## NDUFB2 – NADH dehydrogenase [ubiquinone] 1 beta subcomplex subunit 2, mitochondrial in Homo sapiens

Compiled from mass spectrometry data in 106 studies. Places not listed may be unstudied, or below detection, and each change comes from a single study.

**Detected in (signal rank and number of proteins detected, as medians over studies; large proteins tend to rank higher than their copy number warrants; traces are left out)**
- interventricular septum | #160 of 5400 (1 study)
- myocardium | #620 of 2800 (1 study)
- primary hepatocytes | #870 of 5400 (2 studies, 760 to 980)
- lung endothelial cells | #1200 of 8500 (1 study)
- aortic endothelial cells | #1200 of 8600 (1 study)
- left ventricle | #1100 of 4700 (4 studies, 320 to 2400)
- substantia nigra | #1100 of 5000 (2 studies, 680 to 1600)
- skeletal muscle | #970 of 3700 (4 studies, 520 to 1400)
- colon goblet cells | #1300 of 6800 (1 study)
- Merkel cell carcinoma xenograft tumor (Homo sapiens with Mus musculus) | #1700 of 11000 (1 study)
- cardiac endothelial cells | #1500 of 8400 (1 study)
- kidney endothelial cells | #1600 of 8500 (1 study)
- liver endothelial cells | #1700 of 8400 (1 study)
- pancreas | #1500 of 6200 (3 studies, 450 to 3400)
- ovarian tumor | #1800 of 8900 (1 study)
- kidney tubules | #1400 of 5000 (1 study)
- blood outgrowth endothelial cells | #1800 of 8300 (1 study)
- brain endothelial cells | #1900 of 8500 (1 study)
- occipital artery | #1300 of 4200 (1 study)
- right ventricle myocardium | #1000 of 2600 (1 study)
- colorectal tumor | #2200 of 10000 (1 study)
- left ventricle myocardium | #1100 of 2700 (2 studies, 940 to 1300)
- pancreatic islets | #1800 of 6900 (1 study)
- colon organoids | #1900 of 7500 (1 study)
- frontal cortex | #1400 of 3900 (2 studies, 1000 to 1700)
- lung adenocarcinoma cells | #1900 of 7100 (2 studies, 920 to 2800)
- temporal artery | #1400 of 4200 (1 study)
- CD4+ T cells | #2100 of 7700 (1 study)
- heart | #1600 of 4200 (1 study)
- exocrine pancreas | #2000 of 6700 (1 study)
- mobilized peripheral blood CD34+ cells | #2300 of 8300 (1 study)
- perirhinal cortex | #1800 of 4900 (1 study)
- temporal lobe | #1600 of 3800 (1 study)
- iPSC-derived cardiomyocytes | #2500 of 8800 (2 studies, 1400 to 3500)
- transplanted colon organoids | #1800 of 4700 (1 study)
- HUVEC | #2500 of 8900 (2 studies, 1700 to 3300)
- leukemic stem/progenitor cells | #2300 of 7800 (1 study)
- monocyte-derived macrophages | #2100 of 6300 (2 studies, 2000 to 2200)
- entorhinal cortex | #1900 of 4800 (1 study)
- parietal cortex | #1700 of 3700 (1 study)
- colon | #2100 of 5600 (2 studies, 1900 to 2400)
- hepatocytes | #2000 of 4800 (2 studies, 1700 to 2300)
- occipital cortex | #1800 of 3800 (1 study)
- liver | #2000 of 4900 (5 studies, 1100 to 2600)
- rectal cancer | #1900 of 4000 (1 study)
- heart left ventricle | #2200 of 5500 (3 studies, 550 to 2500)
- left atrial appendage | #1400 of 2200 (1 study)
- hippocampus | #2300 of 5300 (1 study)
- cerebral cortex | #2000 of 3700 (1 study)
- HepG2 cells | #3200 of 8500 (3 studies, 1400 to 5000)
- HCT116 cells | #3000 of 7200 (5 studies, 1800 to 7000)
- left atrium | #2600 of 5300 (1 study)
- right atrium | #2800 of 5200 (2 studies, 2600 to 2900)
- medulloblastoma | #3500 of 8200 (1 study)
- medulloblastoma tumor | #3500 of 8300 (1 study)
- cerebellum | #2500 of 3800 (1 study)
- SEM cells | #3900 of 8100 (1 study)
- keratinocytes | #3000 of 4300 (1 study)
- bone marrow plasma cells | #3500 of 5900 (1 study)
- cultured cancer cells | #4300 of 8300 (1 study)
- naive T cells | #3600 of 5400 (1 study)
- CA1 region of hippocampus | #3600 of 5300 (1 study)
- memory T cells | #3700 of 5500 (1 study)
- A2780 cells | #4300 of 7300 (1 study)
- PSN1 cells | #4800 of 8900 (1 study)
- LNCaP AI cells | #4300 of 6700 (1 study)
- enteroids | #4200 of 6300 (1 study)
- cardiac organoids | #4500 of 6600 (1 study)
- SW1463 cells | #5100 of 8600 (1 study)
- liver sinusoidal endothelial cells | #4600 of 6800 (1 study)
- LP-1 cells | #5300 of 8100 (1 study)
- DLD-1 cells | #5700 of 9300 (2 studies, 5500 to 5900)
- SK-MEL-28 cells | #6300 of 11000 (1 study)
- OPM-2 cells | #5500 of 8100 (1 study)
- LS180 cells | #6700 of 11000 (1 study)
- MDA-MB-468 cells | #6800 of 11000 (1 study)
- prostate cancer cells | #6500 of 9600 (1 study)

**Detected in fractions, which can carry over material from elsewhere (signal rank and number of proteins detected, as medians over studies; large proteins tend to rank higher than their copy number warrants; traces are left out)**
- K562 cells, mitochondria insoluble fraction | #360 of 2700 (1 study)
- HEK293 cells, mitochondria | #550 of 4400 (2 studies, 280 to 820)
- HEK293T cells, mitochondria | #440 of 2700 (1 study)
- U2OS cells, mitochondria-enriched membranes | #800 of 3900 (1 study)
- HCT116 cells, mitochondria | #760 of 2700 (1 study)
- retina, RIPA buffer extract | #1200 of 4600 (1 study)
- angular gyrus, sarkosyl-insoluble fraction | #1700 of 7500 (1 study)
- engineered vascular tissue, soluble extract | #2300 of 8100 (1 study)

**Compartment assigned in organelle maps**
- mitochondrion | liver

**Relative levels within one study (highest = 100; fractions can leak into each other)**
- Kupffer cells 100, liver sinusoidal endothelial cells 24, hepatocytes 6, hepatic stellate cells 1
- HLE cells 100, SNU-387 cells 93, PH5CH hepatocytes 32, SNU-182 cells 30, down to PLC/PRF/5 cells 10
- HLE cells 100, SNU-387 cells 92, PH5CM-LTb1 cells 77, PH5CH-LTm cells 74, down to PLC/PRF/5 cells 10
- fractions of MDA-MB-231 cells: motile vesicles 100, blebbisomes 64, large extracellular vesicles 20

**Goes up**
- doxycycline-induced EWSR1-FLI1 knockdown vs untreated — human EW-22 Ewing sarcoma cells with doxycycline-inducible EWSR1-FLI1 shRNA — 1.9-fold (n=3)
- RSL3 vs vehicle (DMSO) — human HT-1080 fibrosarcoma cells — 1.9-fold (n=3)
- day 7 of differentiation vs day 0 iPSCs — human Ff-I01 iPSCs differentiated into hepatocyte-like cells in 2D culture — 1.5-fold (n=3)
- day 9 of differentiation vs day 0 iPSCs — human Ff-I01 iPSCs differentiated into hepatocyte-like cells in 2D culture — 1.5-fold (n=3)
- day 11 of differentiation vs day 0 iPSCs — human Ff-I01 iPSCs differentiated into hepatocyte-like cells in 2D culture — 1.7-fold (n=3)
- day 13 of differentiation vs day 0 iPSCs — human Ff-I01 iPSCs differentiated into hepatocyte-like cells in 2D culture — 2.7-fold (n=3); this study has 2 more such comparisons

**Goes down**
- riboflavin-deficient vs 1 µM riboflavin medium, 144 h — human A375 melanoma cells — 1.6-fold (n=5)
- EBV infection (2 days) vs uninfected — primary B cells isolated from human peripheral blood and cultured — 2-fold (n=3)
- EBV infection (4 days) vs uninfected — primary B cells isolated from human peripheral blood and cultured — 2.5-fold (n=3)
- EBV infection (7 days) vs uninfected — primary B cells isolated from human peripheral blood and cultured — 2.5-fold (n=3)
- EBV infection (14 days) vs uninfected — primary B cells isolated from human peripheral blood and cultured — 2.8-fold (n=3)
- EBV infection (28 days) vs uninfected — primary B cells isolated from human peripheral blood and cultured — 2.4-fold (n=3)
- day 70 vs day 0 of differentiation — human cerebral organoids derived from stem cells — 1.7-fold (n=4)
- day 120 vs day 0 of differentiation — human cerebral organoids derived from stem cells — 1.6-fold (n=4)
- GTPBP8 knockout vs wild type — mitochondria isolated from human HEK293 cells — 5.6-fold (n=3)
- MFN2 knockout vs wild type — human HEK293 cells — 1.6-fold (n=5)
- COX6B1 knockout vs wild type — human HEK293 cells — quantified only in Wild type (n=3)
- ATP5F1B knockout vs wild type — human HEK293 cells — 2.7-fold (n=3)
- SDHA knockout vs control — human HEK293 cells — 2.5-fold (n=3)
- iPSC 201B7 vs parental dermal fibroblasts — human induced pluripotent stem cells 201B7 vs human dermal fibroblasts HDF1388 in culture — 1.7-fold (n=3)
- 5 uM brequinar (7 days) vs DMSO — human PaTu-8902 pancreatic cancer cells — 1.5-fold (n=3)
- signet ring carcinoma cells vs non-cancerous epithelial cells — laser-microdissected cells from formalin-fixed prostate tissue of a patient with signet ring cell carcinoma — 2-fold (n=3)
- temozolomide for 21 days vs untreated — human U251 glioblastoma cells under continuous temozolomide treatment — 1.7-fold (n=5)

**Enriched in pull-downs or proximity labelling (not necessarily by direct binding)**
- NDUFA9 pull-down vs mitochondrial-targeted control, empty vector, DMSO — streptavidin pull-downs of mitochondrial fractions from human cultured cells expressing TurboID (BF) fusions — 6-fold (n=3)
- NDUFAB1-FLAG pull-down vs wild-type control pull-down — anti-FLAG pull-downs from human HEK293T cells — 4.5-fold (n=3)
- TOMM22-FLAG pull-down vs empty vector pull-down, both after tBu-PhoX crosslinking — anti-FLAG pull-downs from mitochondria of human HEK293T cells — 2.6-fold (n=5)

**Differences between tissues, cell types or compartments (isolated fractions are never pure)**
- primary adipocytes vs stromal vascular fraction — Homo sapiens — 1.6-fold higher (n=7)
- HLE cells vs PH5CH hepatocytes — Homo sapiens — 3.1-fold higher (n=3)